Uncharacterized protein (PF3D7_1356100) in Plasmodium falciparum [Q8IDE1]

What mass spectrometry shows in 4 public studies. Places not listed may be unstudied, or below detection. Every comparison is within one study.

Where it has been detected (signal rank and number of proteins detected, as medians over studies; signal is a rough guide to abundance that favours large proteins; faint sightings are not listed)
cultured cells: rank 1600 of 3800 (2 studies, 1300 to 1900)
cultured cells (Plasmodium falciparum with Homo sapiens): rank 1500 of 2500 (1 study)
gametocytes: rank 2300 of 4300 (1 study)
asexual blood stage (Plasmodium falciparum with Homo sapiens): rank 2900 of 5900 (1 study)